# ARG1 Arginase, Felis catus

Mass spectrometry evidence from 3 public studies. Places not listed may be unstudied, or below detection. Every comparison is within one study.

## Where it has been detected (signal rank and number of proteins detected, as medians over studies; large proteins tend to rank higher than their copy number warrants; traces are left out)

* connective tissue; rank 360 of 1800 (1 study)
* blood serum; rank 1100 of 1600 (1 study)
* oocytes; rank 1800 of 3200 (1 study)